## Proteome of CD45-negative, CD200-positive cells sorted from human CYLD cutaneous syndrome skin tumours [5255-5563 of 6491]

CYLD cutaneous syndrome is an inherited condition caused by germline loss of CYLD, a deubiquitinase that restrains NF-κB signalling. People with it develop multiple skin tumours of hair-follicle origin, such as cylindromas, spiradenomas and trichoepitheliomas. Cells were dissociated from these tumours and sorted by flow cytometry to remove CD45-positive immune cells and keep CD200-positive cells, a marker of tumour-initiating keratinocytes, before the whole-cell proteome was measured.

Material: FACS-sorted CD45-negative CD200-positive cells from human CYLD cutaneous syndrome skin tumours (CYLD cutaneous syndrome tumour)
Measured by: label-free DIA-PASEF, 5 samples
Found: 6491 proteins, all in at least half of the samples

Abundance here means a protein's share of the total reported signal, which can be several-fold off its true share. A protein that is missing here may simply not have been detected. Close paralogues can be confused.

| gene | protein name | amount (ppm) | detected in |
| --- | --- | --- | --- |
| CRELD2 | Protein disulfide isomerase CRELD2 | 13 | 5/5 |
| USP6NL | USP6 N-terminal-like protein | 13 | 5/5 |
| MX1 | Interferon-induced GTP-binding protein Mx1 | 13 | 5/5 |
| KLHL22 | Kelch-like protein 22 | 13 | 5/5 |
| MAP4K3 | Mitogen-activated protein kinase kinase kinase kinase 3 | 13 | 5/5 |
| POLI | DNA polymerase iota | 13 | 5/5 |
| MCRS1 | Microspherule protein 1 | 13 | 5/5 |
| CARMIL1 | F-actin-uncapping protein LRRC16A | 13 | 5/5 |
| ARHGAP26 | Rho GTPase-activating protein 26 | 13 | 5/5 |
| SETD1B | Histone-lysine N-methyltransferase SETD1B | 13 | 5/5 |
| MAML2 | Mastermind-like protein 2 | 13 | 5/5 |
| LAMA5 | Laminin subunit alpha-5 | 13 | 5/5 |
| TRPV4 | Transient receptor potential cation channel subfamily V member 4 | 13 | 5/5 |
| WBP4 | WW domain-binding protein 4 | 13 | 5/5 |
| TMEM126B | Complex I assembly factor TMEM126B, mitochondrial | 13 | 5/5 |
| CDK5RAP2 | CDK5 regulatory subunit-associated protein 2 | 13 | 5/5 |
| AKAP7 | A-kinase anchor protein 7 isoform gamma | 13 | 5/5 |
| CANT1 | Soluble calcium-activated nucleotidase 1 | 13 | 5/5 |
| TRPT1 | tRNA 2'-phosphotransferase 1 | 13 | 5/5 |
| ATP11C | Phospholipid-transporting ATPase IG | 13 | 5/5 |
| DNAJB12 | DnaJ homolog subfamily B member 12 | 13 | 5/5 |
| EPC2 | Enhancer of polycomb homolog 2 | 13 | 5/5 |
| RMDN2 | Regulator of microtubule dynamics protein 2 | 13 | 5/5 |
| GBP2 | Guanylate-binding protein 2 | 13 | 5/5 |
| PRKACB | cAMP-dependent protein kinase catalytic subunit beta | 13 | 5/5 |
| LYST | Lysosomal-trafficking regulator | 13 | 5/5 |
| EXOG | Nuclease EXOG, mitochondrial | 13 | 5/5 |
| AGPS | Alkyldihydroxyacetonephosphate synthase, peroxisomal | 13 | 5/5 |
| BTN3A1 | Butyrophilin subfamily 3 member A1 | 13 | 5/5 |
| ZC3H6 | Zinc finger CCCH domain-containing protein 6 | 13 | 5/5 |
| CCDC59 | Thyroid transcription factor 1-associated protein 26 | 13 | 5/5 |
| POLR3GL | DNA-directed RNA polymerase III subunit RPC7-like | 13 | 5/5 |
| VPS50 | Syndetin | 13 | 5/5 |
| CCDC102A | Coiled-coil domain-containing protein 102A | 13 | 5/5 |
| WAC | WW domain-containing adapter protein with coiled-coil | 13 | 5/5 |
| NUMBL | Numb-like protein | 13 | 5/5 |
| UBE2G1 | Ubiquitin-conjugating enzyme E2 G1 | 13 | 4/5 |
| RASSF8 | Ras association domain-containing protein 8 | 13 | 4/5 |
| PFDN5 | Prefoldin subunit 5 | 13 | 5/5 |
| FOXJ3 | Forkhead box protein J3 | 13 | 5/5 |
| SP2 | Transcription factor Sp2 | 13 | 5/5 |
| NUDT10/NUDT11/NUDT4 | Diphosphoinositol polyphosphate phosphohydrolase 3-alpha | 13 | 5/5 |
| FOXO3 | Forkhead box protein O3 | 13 | 5/5 |
| TLK1 | Serine/threonine-protein kinase tousled-like 1 | 13 | 5/5 |
| B3GALT6 | Beta-1,3-galactosyltransferase 6 | 13 | 5/5 |
| NAA16 | N-alpha-acetyltransferase 16, NatA auxiliary subunit | 13 | 5/5 |
| GNB1L | Guanine nucleotide-binding protein subunit beta-like protein 1 | 13 | 4/5 |
| PTGFRN | Prostaglandin F2 receptor negative regulator | 13 | 5/5 |
| CACTIN | Splicing factor Cactin | 13 | 5/5 |
| C1S | Complement C1s subcomponent | 13 | 5/5 |
| SLC25A26 | Mitochondrial S-adenosylmethionine carrier protein | 13 | 5/5 |
| NEK1 | Serine/threonine-protein kinase Nek1 | 13 | 5/5 |
| TAF9B | Transcription initiation factor TFIID subunit 9B | 13 | 5/5 |
| HECTD4 | Probable E3 ubiquitin-protein ligase HECTD4 | 13 | 5/5 |
| PTRH1 | Peptidyl-tRNA hydrolase | 13 | 5/5 |
| TANK | TRAF family member-associated NF-kappa-B activator | 13 | 5/5 |
| FAM83F | Protein FAM83F | 13 | 5/5 |
| SLC4A11 | Solute carrier family 4 member 11 | 13 | 4/5 |
| KIF16B | Kinesin-like protein KIF16B | 13 | 5/5 |
| FBXL17 | F-box/LRR-repeat protein 17 | 13 | 5/5 |
| VWF | von Willebrand factor | 13 | 5/5 |
| JDP2 | Jun dimerization protein 2 | 13 | 4/5 |
| AFTPH | Aftiphilin | 13 | 5/5 |
| SLC25A16 | Solute carrier family 25 member 16 | 13 | 5/5 |
| HEATR3 | HEAT repeat-containing protein 3 | 13 | 5/5 |
| TMEM168 | Transmembrane protein 168 | 13 | 5/5 |
| POLE3 | DNA polymerase epsilon subunit 3 | 13 | 5/5 |
| ASCC1 | Activating signal cointegrator 1 complex subunit 1 | 13 | 5/5 |
| OTUD6B | Deubiquitinase OTUD6B | 13 | 5/5 |
| PLEKHA6 | Pleckstrin homology domain-containing family A member 6 | 13 | 5/5 |
| SHPRH | E3 ubiquitin-protein ligase SHPRH | 13 | 5/5 |
| KIF19 | Kinesin-like protein KIF19 | 13 | 5/5 |
| PDZD8 | PDZ domain-containing protein 8 | 13 | 5/5 |
| KDF1 | Keratinocyte differentiation factor 1 | 13 | 5/5 |
| ARFGEF2 | Brefeldin A-inhibited guanine nucleotide-exchange protein 2 | 13 | 5/5 |
| TRAPPC12 | Trafficking protein particle complex subunit 12 | 13 | 5/5 |
| MEGF8 | Multiple epidermal growth factor-like domains protein 8 | 13 | 5/5 |
| CPSF4 | Cleavage and polyadenylation specificity factor subunit 4 | 13 | 5/5 |
| SARG | Specifically androgen-regulated gene protein | 13 | 5/5 |
| PRDM15 | PR domain zinc finger protein 15 | 13 | 5/5 |
| TSNARE1 | t-SNARE domain-containing protein 1 | 13 | 5/5 |
| CLU | Clusterin | 13 | 5/5 |
| TOP3B | DNA topoisomerase 3-beta-1 | 13 | 5/5 |
| ATF1 | Cyclic AMP-dependent transcription factor ATF-1 | 13 | 5/5 |
| TMEM260 | Protein O-mannosyl-transferase TMEM260 | 13 | 5/5 |
| HEATR5B | HEAT repeat-containing protein 5B | 13 | 5/5 |
| LPIN1 | Phosphatidate phosphatase LPIN1 | 13 | 5/5 |
| PDLIM2 | PDZ and LIM domain protein 2 | 13 | 5/5 |
| RALGAPA2 | Ral GTPase-activating protein subunit alpha-2 | 13 | 5/5 |
| IFT57 | Intraflagellar transport protein 57 homolog | 13 | 5/5 |
| CC2D1B | Coiled-coil and C2 domain-containing protein 1B | 13 | 5/5 |
| POLD3 | DNA polymerase delta subunit 3 | 13 | 5/5 |
| FADS3 | Fatty acid desaturase 3 | 13 | 5/5 |
| TRAF6 | TNF receptor-associated factor 6 | 13 | 5/5 |
| RNASEH2B | Ribonuclease H2 subunit B | 13 | 5/5 |
| PLD1 | Phospholipase D1 | 13 | 5/5 |
| RIN1 | Ras and Rab interactor 1 | 13 | 5/5 |
| MSTO1 | Protein misato homolog 1 | 13 | 5/5 |
| KIAA0319L | Dyslexia-associated protein KIAA0319-like protein | 13 | 5/5 |
| SNX8 | Sorting nexin-8 | 13 | 5/5 |
| MTHFD1L | Monofunctional C1-tetrahydrofolate synthase, mitochondrial | 13 | 5/5 |
| TFEB | Transcription factor EB | 13 | 5/5 |
| TPRG1L | Tumor protein p63-regulated gene 1-like protein | 13 | 5/5 |
| TRIO | Triple functional domain protein | 13 | 5/5 |
| RBMX2 | RNA-binding motif protein, X-linked 2 | 13 | 5/5 |
| PIBF1 | Progesterone-induced-blocking factor 1 | 13 | 5/5 |
| SSU72 | RNA polymerase II subunit A C-terminal domain phosphatase SSU72 | 13 | 5/5 |
| TBCK | TBC domain-containing protein kinase-like protein | 13 | 5/5 |
| ESRP2 | Epithelial splicing regulatory protein 2 | 13 | 5/5 |
| WDR74 | WD repeat-containing protein 74 | 13 | 5/5 |
| ZBTB5 | Zinc finger and BTB domain-containing protein 5 | 13 | 5/5 |
| TGS1 | Trimethylguanosine synthase | 13 | 5/5 |
| FGFR1 | Fibroblast growth factor receptor 1 | 13 | 5/5 |
| MFSD3 | Major facilitator superfamily domain-containing protein 3 | 13 | 5/5 |
| AHR | Aryl hydrocarbon receptor | 13 | 5/5 |
| PROM1 | Prominin-1 | 13 | 5/5 |
| PEX14 | Peroxisomal membrane protein PEX14 | 13 | 5/5 |
| KANSL2 | KAT8 regulatory NSL complex subunit 2 | 13 | 5/5 |
| ROR1 | Inactive tyrosine-protein kinase transmembrane receptor ROR1 | 13 | 5/5 |
| ZZZ3 | ZZ-type zinc finger-containing protein 3 | 13 | 5/5 |
| PON3 | Serum paraoxonase/lactonase 3 | 13 | 5/5 |
| PTAR1 | Protein prenyltransferase alpha subunit repeat-containing protein 1 | 13 | 5/5 |
| ENTPD1 | Ectonucleoside triphosphate diphosphohydrolase 1 | 13 | 4/5 |
| TRUB2 | Pseudouridylate synthase TRUB2, mitochondrial | 13 | 4/5 |
| INO80 | Chromatin-remodeling ATPase INO80 | 13 | 5/5 |
| KDM5B | Lysine-specific demethylase 5B | 12 | 5/5 |
| SPPL2A | Signal peptide peptidase-like 2A | 12 | 5/5 |
| CHSY1 | Chondroitin sulfate synthase 1 | 12 | 5/5 |
| TMEM222 | Transmembrane protein 222 | 12 | 5/5 |
| DNAJC16 | DnaJ homolog subfamily C member 16 | 12 | 5/5 |
| PLD2 | Phospholipase D2 | 12 | 5/5 |
| PPP6R1 | Serine/threonine-protein phosphatase 6 regulatory subunit 1 | 12 | 3/5 |
| PRPF18 | Pre-mRNA-splicing factor 18 | 12 | 5/5 |
| PLEKHA2 | Pleckstrin homology domain-containing family A member 2 | 12 | 5/5 |
| SERPINA12 | Serpin A12 | 12 | 5/5 |
| DPY19L1 | Protein C-mannosyl-transferase DPY19L1 | 12 | 5/5 |
| ALG6 | Dolichyl pyrophosphate Man9GlcNAc2 alpha-1,3-glucosyltransferase | 12 | 5/5 |
| CP | Ceruloplasmin | 12 | 5/5 |
| SLC2A8 | Solute carrier family 2, facilitated glucose transporter member 8 | 12 | 5/5 |
| LTV1 | Protein LTV1 homolog | 12 | 5/5 |
| TBC1D13 | TBC1 domain family member 13 | 12 | 5/5 |
| DCAF11 | DDB1- and CUL4-associated factor 11 | 12 | 5/5 |
| ZBTB7A | Zinc finger and BTB domain-containing protein 7A | 12 | 5/5 |
| TYK2 | Non-receptor tyrosine-protein kinase TYK2 | 12 | 5/5 |
| CCDC174 | Coiled-coil domain-containing protein 174 | 12 | 5/5 |
| NOA1 | Nitric oxide-associated protein 1 | 12 | 5/5 |
| DLG3 | Disks large homolog 3 | 12 | 5/5 |
| CFB | Complement factor B | 12 | 5/5 |
| DDX59 | Probable ATP-dependent RNA helicase DDX59 | 12 | 5/5 |
| RNF135 | E3 ubiquitin-protein ligase RNF135 | 12 | 5/5 |
| FBXO42 | F-box only protein 42 | 12 | 4/5 |
| NT5DC3 | 5'-nucleotidase domain-containing protein 3 | 12 | 5/5 |
| CREBZF | CREB/ATF bZIP transcription factor | 12 | 3/5 |
| FAM32A | Protein FAM32A | 12 | 5/5 |
| KAT6B/KAT6A | Histone acetyltransferase KAT6B | 12 | 4/5 |
| RABGAP1 | Rab GTPase-activating protein 1 | 12 | 5/5 |
| VKORC1L1 | Vitamin K epoxide reductase complex subunit 1-like protein 1 | 12 | 5/5 |
| NF1 | Neurofibromin | 12 | 5/5 |
| CTDSP1 | Carboxy-terminal domain RNA polymerase II polypeptide A small phosphatase 1 | 12 | 5/5 |
| DYSF | Dysferlin | 12 | 5/5 |
| MEMO1 | Protein MEMO1 | 12 | 4/5 |
| DHRSX | Polyprenol dehydrogenase | 12 | 5/5 |
| PIP | Prolactin-inducible protein | 12 | 4/5 |
| COG2 | Conserved oligomeric Golgi complex subunit 2 | 12 | 5/5 |
| CASKIN2 | Caskin-2 | 12 | 5/5 |
| ANKZF1 | tRNA endonuclease ANKZF1 | 12 | 5/5 |
| HGFAC | Hepatocyte growth factor activator serine protease | 12 | 4/5 |
| ZNF627 | Zinc finger protein 627 | 12 | 5/5 |
| NOL8 | Nucleolar protein 8 | 12 | 5/5 |
| ITFG1 | T-cell immunomodulatory protein | 12 | 5/5 |
| SIPA1L1 | Signal-induced proliferation-associated 1-like protein 1 | 12 | 5/5 |
| METAP1D | Methionine aminopeptidase 1D, mitochondrial | 12 | 5/5 |
| VANGL1 | Vang-like protein 1 | 12 | 5/5 |
| ERF | ETS domain-containing transcription factor ERF | 12 | 5/5 |
| SNCG | Gamma-synuclein | 12 | 5/5 |
| C5 | Complement C5 | 12 | 3/5 |
| TXNDC9 | Thioredoxin domain-containing protein 9 | 12 | 5/5 |
| PSTPIP2 | Proline-serine-threonine phosphatase-interacting protein 2 | 12 | 5/5 |
| TRIM41 | E3 ubiquitin-protein ligase TRIM41 | 12 | 5/5 |
| DPY19L4 | Probable C-mannosyltransferase DPY19L4 | 12 | 5/5 |
| B4GAT1 | Beta-1,4-glucuronyltransferase 1 | 12 | 3/5 |
| ZBTB11 | Zinc finger and BTB domain-containing protein 11 | 12 | 5/5 |
| MFSD8 | Major facilitator superfamily domain-containing protein 8 | 12 | 5/5 |
| DGCR8 | Microprocessor complex subunit DGCR8 | 12 | 5/5 |
| RPS6KB1 | Ribosomal protein S6 kinase beta-1 | 12 | 4/5 |
| ALS2 | Alsin | 12 | 5/5 |
| TRPM4 | Transient receptor potential cation channel subfamily M member 4 | 12 | 5/5 |
| PACS2 | Phosphofurin acidic cluster sorting protein 2 | 12 | 5/5 |
| SEPTIN4 | Septin-4 | 12 | 3/5 |
| INTS14 | Integrator complex subunit 14 | 12 | 5/5 |
| F13A1 | Coagulation factor XIII A chain | 12 | 4/5 |
| TADA3 | Transcriptional adapter 3 | 12 | 5/5 |
| TBC1D22A | TBC1 domain family member 22A | 12 | 5/5 |
| PIAS1 | E3 SUMO-protein ligase PIAS1 | 12 | 5/5 |
| ZNF280D | Zinc finger protein 280D | 12 | 5/5 |
| ELP6 | Elongator complex protein 6 | 12 | 5/5 |
| MINDY1 | Ubiquitin carboxyl-terminal hydrolase MINDY-1 | 12 | 5/5 |
| TCTN2 | Tectonic-2 | 12 | 5/5 |
| JPT2 | Jupiter microtubule associated homolog 2 | 12 | 4/5 |
| MAPKBP1 | Mitogen-activated protein kinase-binding protein 1 | 12 | 5/5 |
| MED27 | Mediator of RNA polymerase II transcription subunit 27 | 12 | 5/5 |
| ZNF592 | Zinc finger protein 592 | 12 | 5/5 |
| C7orf25 | UPF0415 protein C7orf25 | 12 | 5/5 |
| BTBD2 | BTB/POZ domain-containing protein 2 | 12 | 5/5 |
| DOHH | Deoxyhypusine hydroxylase | 12 | 5/5 |
| BLOC1S4 | Biogenesis of lysosome-related organelles complex 1 subunit 4 | 12 | 5/5 |
| WDR83 | WD repeat domain-containing protein 83 | 12 | 5/5 |
| SP110 | Sp110 nuclear body protein | 12 | 5/5 |
| MAPRE2 | Microtubule-associated protein RP/EB family member 2 | 12 | 5/5 |
| TIMM10 | Mitochondrial import inner membrane translocase subunit Tim10 | 12 | 4/5 |
| WDR45 | WD repeat domain phosphoinositide-interacting protein 4 | 12 | 5/5 |
| PBLD | Phenazine biosynthesis-like domain-containing protein | 12 | 4/5 |
| COMMD7 | COMM domain-containing protein 7 | 12 | 5/5 |
| N4BP2L2 | NEDD4-binding protein 2-like 2 | 12 | 5/5 |
| UBE2F | NEDD8-conjugating enzyme UBE2F | 12 | 5/5 |
| ATPAF2 | ATP synthase mitochondrial F1 complex assembly factor 2 | 12 | 5/5 |
| GET1 | Guided entry of tail-anchored proteins factor 1 | 12 | 5/5 |
| LZIC | Protein LZIC | 12 | 4/5 |
| MPV17L2 | Mpv17-like protein 2 | 12 | 5/5 |
| GAN | Gigaxonin | 12 | 5/5 |
| ZNF655 | Zinc finger protein 655 | 12 | 5/5 |
| VIPAS39 | Spermatogenesis-defective protein 39 homolog | 12 | 5/5 |
| ATG2B | Autophagy-related protein 2 homolog B | 12 | 5/5 |
| WHR1 | Winged helix repair factor 1 | 12 | 5/5 |
| ZNF280C | Zinc finger protein 280C | 12 | 5/5 |
| MSANTD2 | Myb/SANT-like DNA-binding domain-containing protein 2 | 12 | 5/5 |
| CCDC61 | Centrosomal protein CCDC61 | 12 | 5/5 |
| ATPAF1 | ATP synthase mitochondrial F1 complex assembly factor 1 | 12 | 5/5 |
| GXYLT2 | Glucoside xylosyltransferase 2 | 12 | 5/5 |
| BLOC1S1 | Biogenesis of lysosome-related organelles complex 1 subunit 1 | 12 | 5/5 |
| CEP170B | Centrosomal protein of 170 kDa protein B | 12 | 5/5 |
| DIP2C | Disco-interacting protein 2 homolog C | 12 | 5/5 |
| OSBPL5 | Oxysterol-binding protein-related protein 5 | 12 | 5/5 |
| RNPC3 | RNA-binding region-containing protein 3 | 12 | 5/5 |
| HERC2 | E3 ubiquitin-protein ligase HERC2 | 12 | 5/5 |
| ABCA2 | ATP-binding cassette sub-family A member 2 | 12 | 5/5 |
| N4BP2L1 | NEDD4-binding protein 2-like 1 | 12 | 5/5 |
| AP1G2 | AP-1 complex subunit gamma-like 2 | 12 | 5/5 |
| MED4 | Mediator of RNA polymerase II transcription subunit 4 | 12 | 5/5 |
| BAP1 | Ubiquitin carboxyl-terminal hydrolase BAP1 | 12 | 5/5 |
| CDYL | Chromodomain Y-like protein | 12 | 5/5 |
| SPECC1L | Cytospin-A | 12 | 5/5 |
| CTTNBP2 | Cortactin-binding protein 2 | 12 | 5/5 |
| USP36 | Ubiquitin carboxyl-terminal hydrolase 36 | 12 | 5/5 |
| LDAF1 | Lipid droplet assembly factor 1 | 12 | 5/5 |
| IRS2 | Insulin receptor substrate 2 | 12 | 5/5 |
| RPS6KA5 | Ribosomal protein S6 kinase alpha-5 | 12 | 5/5 |
| TAOK2 | Serine/threonine-protein kinase TAO2 | 12 | 5/5 |
| TAF3 | Transcription initiation factor TFIID subunit 3 | 12 | 5/5 |
| PEX16 | Peroxisomal membrane protein PEX16 | 12 | 5/5 |
| RPS6KA4 | Ribosomal protein S6 kinase alpha-4 | 12 | 5/5 |
| SNAPC4 | snRNA-activating protein complex subunit 4 | 12 | 5/5 |
| SERINC1 | Serine incorporator 1 | 12 | 5/5 |
| UNC93B1 | Protein unc-93 homolog B1 | 12 | 5/5 |
| NOSIP | Nitric oxide synthase-interacting protein | 12 | 5/5 |
| CDC42EP1 | Cdc42 effector protein 1 | 11 | 5/5 |
| MPPE1 | Metallophosphoesterase 1 | 11 | 5/5 |
| CAMSAP1 | Calmodulin-regulated spectrin-associated protein 1 | 11 | 4/5 |
| USP34 | Ubiquitin carboxyl-terminal hydrolase 34 | 11 | 5/5 |
| PYGO2 | Pygopus homolog 2 | 11 | 5/5 |
| USP4 | Ubiquitin carboxyl-terminal hydrolase 4 | 11 | 5/5 |
| ANXA8/ANXA8L1 | Annexin A8 | 11 | 4/5 |
| ZFP64 | Zinc finger protein 64 | 11 | 5/5 |
| RAF1 | RAF proto-oncogene serine/threonine-protein kinase | 11 | 5/5 |
| SH3KBP1 | SH3 domain-containing kinase-binding protein 1 | 11 | 5/5 |
| SOWAHC | Ankyrin repeat domain-containing protein SOWAHC | 11 | 5/5 |
| SPATA18 | Mitochondria-eating protein | 11 | 3/5 |
| SS18L1 | Calcium-responsive transactivator | 11 | 5/5 |
| FAAH | Fatty-acid amide hydrolase 1 | 11 | 5/5 |
| LMTK2 | Serine/threonine-protein kinase LMTK2 | 11 | 5/5 |
| ADCK1 | AarF domain-containing protein kinase 1 | 11 | 5/5 |
| TAF9 | Transcription initiation factor TFIID subunit 9 | 11 | 5/5 |
| NTRK3/NTRK2 | NT-3 growth factor receptor | 11 | 4/5 |
| ESF1 | ESF1 homolog | 11 | 5/5 |
| PRKCZ | Protein kinase C zeta type | 11 | 4/5 |
| CCM2 | Cerebral cavernous malformations 2 protein | 11 | 5/5 |
| CALCOCO1 | Calcium-binding and coiled-coil domain-containing protein 1 | 11 | 5/5 |
| PGLYRP2 | N-acetylmuramoyl-L-alanine amidase | 11 | 4/5 |
| WDR55 | WD repeat-containing protein 55 | 11 | 5/5 |
| ARHGEF28 | Rho guanine nucleotide exchange factor 28 | 11 | 5/5 |
| FIG4 | Polyphosphoinositide phosphatase | 11 | 5/5 |
| ZNF646 | Zinc finger protein 646 | 11 | 5/5 |
| CAND2 | Cullin-associated NEDD8-dissociated protein 2 | 11 | 5/5 |
| ATP9B | Probable phospholipid-transporting ATPase IIB | 11 | 5/5 |
| PEX12 | Peroxisome assembly protein 12 | 11 | 5/5 |
| INPPL1 | Phosphatidylinositol 3,4,5-trisphosphate 5-phosphatase 2 | 11 | 5/5 |
| KLHL42 | Kelch-like protein 42 | 11 | 5/5 |
| MAU2 | MAU2 chromatid cohesion factor homolog | 11 | 5/5 |
| AMZ2 | Archaemetzincin-2 | 11 | 4/5 |
| BHLHE41 | Class E basic helix-loop-helix protein 41 | 11 | 5/5 |
| PLXDC2 | Plexin domain-containing protein 2 | 11 | 5/5 |
| UXT | Protein UXT | 11 | 5/5 |
| RAB11FIP1 | Rab11 family-interacting protein 1 | 11 | 5/5 |
| NCCRP1 | F-box only protein 50 | 11 | 5/5 |
| TMEM9 | Proton-transporting V-type ATPase complex assembly regulator TMEM9 | 11 | 5/5 |
| C8B | Complement component C8 beta chain | 11 | 3/5 |
| ROBO1 | Roundabout homolog 1 | 11 | 4/5 |
| SLC25A30 | Kidney mitochondrial carrier protein 1 | 11 | 4/5 |
| SPTLC3 | Serine palmitoyltransferase 3 | 11 | 5/5 |
| KAT5 | Histone acetyltransferase KAT5 | 11 | 5/5 |
| POC5 | Centrosomal protein POC5 | 11 | 5/5 |
| NOVA1 | RNA-binding protein Nova-1 | 11 | 5/5 |
| FSAF1 | 40S small subunit processome assembly factor 1 | 11 | 5/5 |
| KAT2B | Histone acetyltransferase KAT2B | 11 | 5/5 |
| PTPN3 | Tyrosine-protein phosphatase non-receptor type 3 | 11 | 5/5 |
| CDC16 | Cell division cycle protein 16 homolog | 11 | 5/5 |
| GRK6 | G protein-coupled receptor kinase 6 | 11 | 5/5 |
| SKI | Ski oncogene | 11 | 5/5 |
| MED26 | Mediator of RNA polymerase II transcription subunit 26 | 11 | 5/5 |